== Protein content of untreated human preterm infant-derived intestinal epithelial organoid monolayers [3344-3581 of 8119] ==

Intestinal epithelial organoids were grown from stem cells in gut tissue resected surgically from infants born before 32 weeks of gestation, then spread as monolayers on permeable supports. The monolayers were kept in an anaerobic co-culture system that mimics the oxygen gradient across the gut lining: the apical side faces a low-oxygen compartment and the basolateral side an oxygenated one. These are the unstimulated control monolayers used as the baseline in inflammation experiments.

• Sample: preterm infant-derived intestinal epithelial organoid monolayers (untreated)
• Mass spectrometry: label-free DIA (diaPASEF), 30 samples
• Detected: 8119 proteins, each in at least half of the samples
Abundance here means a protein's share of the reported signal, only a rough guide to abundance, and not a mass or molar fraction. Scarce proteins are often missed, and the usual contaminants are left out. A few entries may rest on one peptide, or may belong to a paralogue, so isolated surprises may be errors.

• SGK2 (Serine/threonine-protein kinase Sgk2) [Q9HBY8] | 34 ppm
• EXOC6B (Exocyst complex component 6B) [Q9Y2D4] | 34 ppm
• VPS13C (Intermembrane lipid transfer protein VPS13C) [Q709C8] | 34 ppm
• GYG1 (Glycogenin-1) [P46976] | 34 ppm
• MMP14 (Matrix metalloproteinase-14) [P50281] | 34 ppm
• WASL (Actin nucleation-promoting factor WASL) [O00401] | 34 ppm
• DRAM2 (DNA damage-regulated autophagy modulator protein 2) [Q6UX65] | 34 ppm
• CHST5 (Carbohydrate sulfotransferase 5) [Q9GZS9] | 34 ppm
• SWAP70 (Switch-associated protein 70) [Q9UH65] | 34 ppm
• NEBL (Nebulette) [O76041] | 34 ppm
• C11orf98 (Uncharacterized protein C11orf98) [E9PRG8] | 34 ppm
• PRKCI (Protein kinase C iota type) [P41743] | 34 ppm
• RANBP3 (Ran-binding protein 3) [Q9H6Z4] | 34 ppm
• VRK3 (Serine/threonine-protein kinase VRK3) [Q8IV63] | 34 ppm
• MYORG (Myogenesis-regulating glycosidase) [Q6NSJ0] | 34 ppm
• MICAL3 ([F-actin]-monooxygenase MICAL3) [Q7RTP6] | 34 ppm
• GRSF1 (G-rich sequence factor 1) [Q12849] | 34 ppm
• BLMH (Bleomycin hydrolase) [Q13867] | 34 ppm
• RRAGA (Ras-related GTP-binding protein A) [Q7L523] | 34 ppm
• ARHGEF2 (Rho guanine nucleotide exchange factor 2) [Q92974] | 34 ppm
• TMUB1 (Transmembrane and ubiquitin-like domain-containing protein 1) [Q9BVT8] | 34 ppm
• VPS36 (Vacuolar protein-sorting-associated protein 36) [Q86VN1] | 34 ppm
• GATD1 (Glutamine amidotransferase-like class 1 domain-containing protein 1) [Q8NB37] | 33 ppm
• CARD10 (Caspase recruitment domain-containing protein 10) [Q9BWT7] | 33 ppm
• VPS45 (Vacuolar protein sorting-associated protein 45) [Q9NRW7] | 33 ppm
• NUP153 (Nuclear pore complex protein Nup153) [P49790] | 33 ppm
• MTMR11 (Myotubularin-related protein 11) [A4FU01] | 33 ppm
• TDRD7 (Tudor domain-containing protein 7) [Q8NHU6] | 33 ppm
• LSM7 (U6 snRNA-associated Sm-like protein LSm7) [Q9UK45] | 33 ppm
• FXN (Frataxin, mitochondrial) [Q16595] | 33 ppm
• NAALADL1 (Aminopeptidase NAALADL1) [Q9UQQ1] | 33 ppm
• USP12 (Ubiquitin carboxyl-terminal hydrolase 12) [O75317] | 33 ppm
• USP8 (Ubiquitin carboxyl-terminal hydrolase 8) [P40818] | 33 ppm
• RFC4 (Replication factor C subunit 4) [P35249] | 33 ppm
• AMFR (E3 ubiquitin-protein ligase AMFR) [Q9UKV5] | 33 ppm
• CAPN15 (Calpain-15) [O75808] | 33 ppm
• ASCC2 (Activating signal cointegrator 1 complex subunit 2) [Q9H1I8] | 33 ppm
• BCL2L15 (Bcl-2-like protein 15) [Q5TBC7] | 33 ppm
• JTB (Protein JTB) [O76095] | 33 ppm
• MPRIP (Myosin phosphatase Rho-interacting protein) [Q6WCQ1] | 33 ppm
• PATJ (InaD-like protein) [Q8NI35] | 33 ppm
• THUMPD3 (tRNA (guanine(6)-N(2))-methyltransferase THUMP3) [Q9BV44] | 33 ppm
• RASA1 (Ras GTPase-activating protein 1) [P20936] | 33 ppm
• TAP2 (Antigen peptide transporter 2) [Q03519] | 33 ppm
• PLAA (Phospholipase A-2-activating protein) [Q9Y263] | 33 ppm
• DOCK9 (Dedicator of cytokinesis protein 9) [Q9BZ29] | 33 ppm
• MAGI1 (Membrane-associated guanylate kinase, WW and PDZ domain-containing protein 1) [Q96QZ7] | 33 ppm
• SMAD3 (Mothers against decapentaplegic homolog 3) [P84022] | 33 ppm
• FILIP1L (Filamin A-interacting protein 1-like) [Q4L180] | 33 ppm
• TBL1XR1 (F-box-like/WD repeat-containing protein TBL1XR1) [Q9BZK7] | 33 ppm
• NRM (Nurim) [Q8IXM6] | 33 ppm
• MBP (Myelin basic protein) [P02686] | 33 ppm
• TNPO3 (Transportin-3) [Q9Y5L0] | 33 ppm
• TMEM115 (Transmembrane protein 115) [Q12893] | 33 ppm
• TBCK (TBC domain-containing protein kinase-like protein) [Q8TEA7] | 33 ppm
• THOC6 (THO complex subunit 6) [Q86W42] | 33 ppm
• NFKB1 (Nuclear factor NF-kappa-B p105 subunit) [P19838] | 33 ppm
• ARHGAP35 (Rho GTPase-activating protein 35) [Q9NRY4] | 33 ppm
• RAVER1 (Ribonucleoprotein PTB-binding 1) [Q8IY67] | 33 ppm
• EIPR1 (EARP and GARP complex-interacting protein 1) [Q53HC9] | 33 ppm
• MAPRE2 (Microtubule-associated protein RP/EB family member 2) [Q15555] | 33 ppm
• IRF3 (Interferon regulatory factor 3) [Q14653] | 33 ppm
• RUFY1 (RUN and FYVE domain-containing protein 1) [Q96T51] | 33 ppm
• ERLEC1 (Endoplasmic reticulum lectin 1) [Q96DZ1] | 33 ppm
• MYBBP1A (Myb-binding protein 1A) [Q9BQG0] | 33 ppm
• MRPS30 (Large ribosomal subunit protein mL65) [Q9NP92] | 33 ppm
• HMGB3 (High mobility group protein B3) [O15347] | 33 ppm
• PSMG1 (Proteasome assembly chaperone 1) [O95456] | 33 ppm
• MARS2 (Methionine--tRNA ligase, mitochondrial) [Q96GW9] | 33 ppm
• PITPNM1 (Membrane-associated phosphatidylinositol transfer protein 1) [O00562] | 33 ppm
• DAPK3 (Death-associated protein kinase 3) [O43293] | 33 ppm
• CRIP1 (Cysteine-rich protein 1) [P50238] | 32 ppm
• GSKIP (GSK3B-interacting protein) [Q9P0R6] | 32 ppm
• NOP2 (28S rRNA (cytosine(4447)-C(5))-methyltransferase) [P46087] | 32 ppm
• POLR2H (DNA-directed RNA polymerases I, II, and III subunit RPABC3) [P52434] | 32 ppm
• DDX21 (Nucleolar RNA helicase 2) [Q9NR30] | 32 ppm
• UBXN1 (UBX domain-containing protein 1) [Q04323] | 32 ppm
• TBCC (Tubulin-specific chaperone C) [Q15814] | 32 ppm
• CCDC51 (Mitochondrial potassium channel) [Q96ER9] | 32 ppm
• TRIP12 (E3 ubiquitin-protein ligase TRIP12) [Q14669] | 32 ppm
• PTPMT1 (Phosphatidylglycerophosphatase and protein-tyrosine phosphatase 1) [Q8WUK0] | 32 ppm
• CDK11A (Cyclin-dependent kinase 11A) [Q9UQ88] | 32 ppm
• TMEM38B (Trimeric intracellular cation channel type B) [Q9NVV0] | 32 ppm
• SULT1B1 (Sulfotransferase 1B1) [O43704] | 32 ppm
• FKBP11 (Peptidyl-prolyl cis-trans isomerase FKBP11) [Q9NYL4] | 32 ppm
• NEMF (Ribosome quality control complex subunit NEMF) [O60524] | 32 ppm
• PTGR3 (Prostaglandin reductase 3) [Q8N4Q0] | 32 ppm
• PPP2R5E (Serine/threonine-protein phosphatase 2A 56 kDa regulatory subunit epsilon isoform) [Q16537] | 32 ppm
• CBX1 (Chromobox protein homolog 1) [P83916] | 32 ppm
• PRPF4 (U4/U6 small nuclear ribonucleoprotein Prp4) [O43172] | 32 ppm
• DDX39A (ATP-dependent RNA helicase DDX39A) [O00148] | 32 ppm
• MIPEP (Mitochondrial intermediate peptidase) [Q99797] | 32 ppm
• QTRT2 (Queuine tRNA-ribosyltransferase accessory subunit 2) [Q9H974] | 32 ppm
• CKAP5 (Cytoskeleton-associated protein 5) [Q14008] | 32 ppm
• UBXN6 (UBX domain-containing protein 6) [Q9BZV1] | 32 ppm
• VMA12 (Vacuolar ATPase assembly protein VMA12) [Q8N511] | 32 ppm
• DHX29 (ATP-dependent RNA helicase DHX29) [Q7Z478] | 32 ppm
• GALNS (N-acetylgalactosamine-6-sulfatase) [P34059] | 32 ppm
• SLC12A2 (Solute carrier family 12 member 2) [P55011] | 32 ppm
• SHOC2 (Leucine-rich repeat protein SHOC-2) [Q9UQ13] | 32 ppm
• TOMM7 (Mitochondrial import receptor subunit TOM7 homolog) [Q9P0U1] | 32 ppm
• PPP5C (Serine/threonine-protein phosphatase 5) [P53041] | 32 ppm
• CANT1 (Soluble calcium-activated nucleotidase 1) [Q8WVQ1] | 32 ppm
• ARHGEF1 (Rho guanine nucleotide exchange factor 1) [Q92888] | 32 ppm
• THOC5 (THO complex subunit 5) [Q13769] | 32 ppm
• COBLL1 (Cordon-bleu protein-like 1) [Q53SF7] | 32 ppm
• D2HGDH (D-2-hydroxyglutarate dehydrogenase, mitochondrial) [Q8N465] | 32 ppm
• USP39 (Ubiquitin carboxyl-terminal hydrolase 39) [Q53GS9] | 32 ppm
• NCOR2 (Nuclear receptor corepressor 2) [Q9Y618] | 32 ppm
• SHTN1 (Shootin-1) [A0MZ66] | 32 ppm
• MTIF3 (Translation initiation factor IF-3, mitochondrial) [Q9H2K0] | 32 ppm
• ARHGEF18 (Rho guanine nucleotide exchange factor 18) [Q6ZSZ5] | 32 ppm
• STMN1 (Stathmin) [P16949] | 32 ppm
• SEC14L2 (SEC14-like protein 2) [O76054] | 32 ppm
• PM20D2 (Xaa-Arg dipeptidase) [Q8IYS1] | 32 ppm
• NAAA (N-acylethanolamine-hydrolyzing acid amidase) [Q02083] | 32 ppm
• PLCG2 (1-phosphatidylinositol 4,5-bisphosphate phosphodiesterase gamma-2) [P16885] | 32 ppm
• TNFAIP2 (Tumor necrosis factor alpha-induced protein 2) [Q03169] | 32 ppm
• MYD88 (Myeloid differentiation primary response protein MyD88) [Q99836] | 32 ppm
• VPS8 (Vacuolar protein sorting-associated protein 8 homolog) [Q8N3P4] | 31 ppm
• MRPL34 (Large ribosomal subunit protein bL34m) [Q9BQ48] | 31 ppm
• LUC7L3 (Luc7-like protein 3) [O95232] | 31 ppm
• LIMS1 (LIM and senescent cell antigen-like-containing domain protein 1) [P48059] | 31 ppm
• USP9Y (Ubiquitin carboxyl-terminal hydrolase 9Y) [O00507] | 31 ppm, found in 29 of 30
• RIOK3 (Serine/threonine-protein kinase RIO3) [O14730] | 31 ppm
• BCAR1 (Breast cancer anti-estrogen resistance protein 1) [P56945] | 31 ppm
• GALK2 (N-acetylgalactosamine kinase) [Q01415] | 31 ppm
• DNAJC2 (DnaJ homolog subfamily C member 2) [Q99543] | 31 ppm
• NOC2L (Nucleolar complex protein 2 homolog) [Q9Y3T9] | 31 ppm
• ZC3H18 (Zinc finger CCCH domain-containing protein 18) [Q86VM9] | 31 ppm
• ACTR10 (Actin-related protein 10) [Q9NZ32] | 31 ppm
• BRPF1 (Peregrin) [P55201] | 31 ppm
• CYBC1 (Cytochrome b-245 chaperone 1) [Q9BQA9] | 31 ppm
• CRYBG3 (Very large A-kinase anchor protein) [Q68DQ2] | 31 ppm
• CHORDC1 (Cysteine and histidine-rich domain-containing protein 1) [Q9UHD1] | 31 ppm
• ADGRE5 (Adhesion G protein-coupled receptor E5) [P48960] | 31 ppm
• INPP5J (Phosphatidylinositol 4,5-bisphosphate 5-phosphatase A) [Q15735] | 31 ppm
• AKAP1 (A-kinase anchor protein 1, mitochondrial) [Q92667] | 31 ppm
• PLXNA3 (Plexin-A3) [P51805] | 31 ppm
• FNTA (Protein farnesyltransferase/geranylgeranyltransferase type-1 subunit alpha) [P49354] | 31 ppm
• TMLHE (Trimethyllysine dioxygenase, mitochondrial) [Q9NVH6] | 31 ppm
• UEVLD (Ubiquitin-conjugating enzyme E2 variant 3) [Q8IX04] | 31 ppm
• DAB2 (Disabled homolog 2) [P98082] | 31 ppm
• IGBP1 (Immunoglobulin-binding protein 1) [P78318] | 31 ppm
• MOV10 (Helicase MOV-10) [Q9HCE1] | 31 ppm
• SLC26A6 (Solute carrier family 26 member 6) [Q9BXS9] | 31 ppm
• ELOVL1 (Very long chain fatty acid elongase 1) [Q9BW60] | 31 ppm
• SLC25A19 (Mitochondrial thiamine pyrophosphate carrier) [Q9HC21] | 31 ppm
• EFNA1 (Ephrin-A1) [P20827] | 31 ppm
• CLDN2 (Claudin-2) [P57739] | 31 ppm
• STUB1 (E3 ubiquitin-protein ligase CHIP) [Q9UNE7] | 31 ppm
• NUDT12 (NAD-capped RNA hydrolase NUDT12) [Q9BQG2] | 31 ppm
• SCRN2 (Secernin-2) [Q96FV2] | 31 ppm
• PLCG1 (1-phosphatidylinositol 4,5-bisphosphate phosphodiesterase gamma-1) [P19174] | 31 ppm
• GAPVD1 (GTPase-activating protein and VPS9 domain-containing protein 1) [Q14C86] | 31 ppm
• EIF2B4 (Translation initiation factor eIF2B subunit delta) [Q9UI10] | 31 ppm
• PDS5A (Sister chromatid cohesion protein PDS5 homolog A) [Q29RF7] | 31 ppm
• PPFIBP2 (Liprin-beta-2) [Q8ND30] | 31 ppm
• UBE2O ((E3-independent) E2 ubiquitin-conjugating enzyme) [Q9C0C9] | 31 ppm
• GSTZ1 (Maleylacetoacetate isomerase) [O43708] | 31 ppm
• MTIF2 (Translation initiation factor IF-2, mitochondrial) [P46199] | 31 ppm
• ASPSCR1 (Tether containing UBX domain for GLUT4) [Q9BZE9] | 31 ppm
• CDK13 (Cyclin-dependent kinase 13) [Q14004] | 31 ppm
• MGMT (Methylated-DNA--protein-cysteine methyltransferase) [P16455] | 31 ppm
• FAM98A (Protein FAM98A) [Q8NCA5] | 31 ppm
• GOLGA5 (Golgin subfamily A member 5) [Q8TBA6] | 31 ppm
• CIAO2A (Cytosolic iron-sulfur assembly component 2A) [Q9H5X1] | 31 ppm
• PRPF31 (U4/U6 small nuclear ribonucleoprotein Prp31) [Q8WWY3] | 31 ppm
• MRPS18C (Small ribosomal subunit protein bS18m) [Q9Y3D5] | 31 ppm
• NUDCD1 (NudC domain-containing protein 1) [Q96RS6] | 31 ppm
• DDX60L (Probable ATP-dependent RNA helicase DDX60-like) [Q5H9U9] | 31 ppm
• PDCD5 (Programmed cell death protein 5) [O14737] | 31 ppm
• PRRC2C (Protein PRRC2C) [Q9Y520] | 31 ppm
• PIK3AP1 (Phosphoinositide 3-kinase adapter protein 1) [Q6ZUJ8] | 31 ppm
• TFB1M (Dimethyladenosine transferase 1, mitochondrial) [Q8WVM0] | 30 ppm
• RBPMS (RNA-binding protein with multiple splicing) [Q93062] | 30 ppm
• NUCKS1 (Nuclear ubiquitous casein and cyclin-dependent kinase substrate 1) [Q9H1E3] | 30 ppm
• SMARCB1 (SWI/SNF-related matrix-associated actin-dependent regulator of chromatin subfamily B member 1) [Q12824] | 30 ppm
• RAB6B (Ras-related protein Rab-6B) [Q9NRW1] | 30 ppm
• PLEKHA5 (Pleckstrin homology domain-containing family A member 5) [Q9HAU0] | 30 ppm
• FAH (Fumarylacetoacetase) [P16930] | 30 ppm
• TMX4 (Thioredoxin-related transmembrane protein 4) [Q9H1E5] | 30 ppm
• TIMM21 (Mitochondrial import inner membrane translocase subunit Tim21) [Q9BVV7] | 30 ppm
• RFT1 (Man(5)GlcNAc(2)-PP-dolichol translocation protein RFT1) [Q96AA3] | 30 ppm
• FUT8 (Alpha-(1,6)-fucosyltransferase) [Q9BYC5] | 30 ppm
• COG6 (Conserved oligomeric Golgi complex subunit 6) [Q9Y2V7] | 30 ppm
• PSPH (Phosphoserine phosphatase) [P78330] | 30 ppm
• WDR48 (WD repeat-containing protein 48) [Q8TAF3] | 30 ppm
• LRRC41 (Leucine-rich repeat-containing protein 41) [Q15345] | 30 ppm
• AP4E1 (AP-4 complex subunit epsilon-1) [Q9UPM8] | 30 ppm
• BIN1 (Myc box-dependent-interacting protein 1) [O00499] | 30 ppm
• XRCC4 (DNA repair protein XRCC4) [Q13426] | 30 ppm
• NT5DC3 (5'-nucleotidase domain-containing protein 3) [Q86UY8] | 30 ppm
• POFUT2 (GDP-fucose protein O-fucosyltransferase 2) [Q9Y2G5] | 30 ppm
• MRPS12 (Small ribosomal subunit protein uS12m) [O15235] | 30 ppm
• LMBRD1 (Lysosomal cobalamin transport escort protein LMBD1) [Q9NUN5] | 30 ppm
• NUFIP2 (FMR1-interacting protein NUFIP2) [Q7Z417] | 30 ppm
• SEC23B (Protein transport protein Sec23B) [Q15437] | 30 ppm
• ERGIC2 (Endoplasmic reticulum-Golgi intermediate compartment protein 2) [Q96RQ1] | 30 ppm
• SNX14 (Sorting nexin-14) [Q9Y5W7] | 30 ppm
• FBXO7 (F-box only protein 7) [Q9Y3I1] | 30 ppm
• DOCK7 (Dedicator of cytokinesis protein 7) [Q96N67] | 30 ppm
• RPF2 (Ribosome production factor 2 homolog) [Q9H7B2] | 30 ppm
• GGCX (Vitamin K-dependent gamma-carboxylase) [P38435] | 30 ppm
• PPP1R14D (Protein phosphatase 1 regulatory subunit 14D) [Q9NXH3] | 30 ppm
• AGO1 (Protein argonaute-1) [Q9UL18] | 30 ppm
• PDCD11 (Protein RRP5 homolog) [Q14690] | 30 ppm
• BANF1 (Barrier-to-autointegration factor) [O75531] | 30 ppm
• SLC1A5 (Neutral amino acid transporter B(0)) [Q15758] | 30 ppm
• UBE2H (Ubiquitin-conjugating enzyme E2 H) [P62256] | 30 ppm
• HS1BP3 (HCLS1-binding protein 3) [Q53T59] | 30 ppm
• NXF1 (Nuclear RNA export factor 1) [Q9UBU9] | 30 ppm
• PRPF3 (U4/U6 small nuclear ribonucleoprotein Prp3) [O43395] | 30 ppm
• MINK1 (Misshapen-like kinase 1) [Q8N4C8] | 30 ppm
• ITPKA (Inositol-trisphosphate 3-kinase A) [P23677] | 30 ppm
• WBP11 (WW domain-binding protein 11) [Q9Y2W2] | 30 ppm
• COQ6 (Ubiquinone biosynthesis monooxygenase COQ6, mitochondrial) [Q9Y2Z9] | 30 ppm
• COL18A1 (Collagen alpha-1(XVIII) chain) [P39060] | 30 ppm
• PCSK5 (Proprotein convertase subtilisin/kexin type 5) [Q92824] | 30 ppm
• COG3 (Conserved oligomeric Golgi complex subunit 3) [Q96JB2] | 30 ppm
• DGUOK (Deoxyguanosine kinase, mitochondrial) [Q16854] | 30 ppm
• SFXN4 (Sideroflexin-4) [Q6P4A7] | 30 ppm
• RAB17 (Ras-related protein Rab-17) [Q9H0T7] | 30 ppm
• THOC7 (THO complex subunit 7) [Q6I9Y2] | 30 ppm
• ACOT7 (Cytosolic acyl coenzyme A thioester hydrolase) [O00154] | 30 ppm
• KBTBD11 (Kelch repeat and BTB domain-containing protein 11) [O94819] | 30 ppm
• WDR13 (WD repeat-containing protein 13) [Q9H1Z4] | 30 ppm
• COG4 (Conserved oligomeric Golgi complex subunit 4) [Q9H9E3] | 30 ppm
• GALT (Galactose-1-phosphate uridylyltransferase) [P07902] | 30 ppm
• OSBPL1A (Oxysterol-binding protein-related protein 1) [Q9BXW6] | 30 ppm
• CNOT3 (CCR4-NOT transcription complex subunit 3) [O75175] | 30 ppm
• ARHGAP12 (Rho GTPase-activating protein 12) [Q8IWW6] | 30 ppm
• TNS3 (Tensin-3) [Q68CZ2] | 30 ppm
• PDSS2 (All trans-polyprenyl-diphosphate synthase PDSS2) [Q86YH6] | 30 ppm
• CYP2D6 (Cytochrome P450 2D6) [P10635] | 30 ppm, found in 29 of 30
• GRTP1 (Growth hormone-regulated TBC protein 1) [Q5TC63] | 30 ppm
• UBA2 (SUMO-activating enzyme subunit 2) [Q9UBT2] | 30 ppm
• TUBG1 (Tubulin gamma-1 chain) [P23258] | 30 ppm